**Plasma metabolites in mice carrying WM3000 melanoma xenografts: LCT-MCT ketogenic diet versus control diet**

Immunocompromised mice carrying tumours grown from the NRAS-mutant human melanoma line WM3000 were switched to a control diet or a ketogenic diet once the tumours were established. This ketogenic diet is very high in fat and very low in carbohydrate, with long-chain triglycerides plus C8 and C10 medium-chain triglycerides, so that the animals rely on fat and ketone bodies for fuel. Blood was taken by cardiac puncture and the plasma was measured with a targeted panel of amino acids, biogenic amines, bile acids, fatty acids and other small metabolites.

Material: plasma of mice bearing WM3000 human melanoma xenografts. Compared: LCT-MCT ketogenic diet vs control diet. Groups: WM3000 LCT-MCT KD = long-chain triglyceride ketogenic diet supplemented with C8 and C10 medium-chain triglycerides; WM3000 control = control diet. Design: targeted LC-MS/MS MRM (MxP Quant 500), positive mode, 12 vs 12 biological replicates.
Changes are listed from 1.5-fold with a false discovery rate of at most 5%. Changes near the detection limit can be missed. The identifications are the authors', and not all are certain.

Of 75 compounds tested, 19 were higher and 6 lower in “WM3000 LCT-MCT KD” than in “WM3000 control”.

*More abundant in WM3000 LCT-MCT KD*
3-Aminobutyric acid	60×, 12/12 agree
Tauromuricholic acid	9.9×, 12/12 agree
Taurocholic acid	9.3×, 12/12 agree
Taurochenodeoxycholic acid	6.4×, 12/12 agree
Taurodeoxycholic acid	4.8×, 12/12 agree
5-Aminopentanoic acid	3.8×, 11/12 agree
Succinic acid	3.5×, 12/12 agree
Tetradecanedioic acid	2.9×, 11/12 agree
Deoxycholic acid	2.5×, 11/12 agree
EPA	2.4×, 12/12 agree
Proline betaine	2.3×, 12/12 agree
1-Methylhistidine	2.1×, 12/12 agree
Betaine	2.1×, 12/12 agree
Choline	2×, 12/12 agree
DHA	1.7×, 12/12 agree
2-Aminobutyric acid	1.6×, 11/12 agree
Citrulline	1.6×, 12/12 agree
3-Methylhistidine	1.5×, 12/12 agree
Proline	1.5×, 11/12 agree

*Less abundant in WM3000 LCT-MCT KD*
p-Cresol sulfate	4.6×, 12/12 agree
Trigonelline	2.5×, 12/12 agree
Homoarginine	1.8×, 12/12 agree
Valine	1.6×, 10/12 agree
FA 20:2	1.6×, 11/12 agree
Threonine	1.6×, 11/12 agree

3-Aminobutyric acid shows the largest rise, about 60-fold, and taurine-conjugated bile acids, including tauromuricholic, taurocholic and taurochenodeoxycholic acid, rise 5- to 10-fold, in keeping with a high-fat diet. EPA and DHA are higher. p-Cresol sulfate, a gut-microbial product, is lower, as are valine and threonine, and because the diets differ in many ingredients besides carbohydrate, such dietary and microbial metabolites may reflect the formulation itself.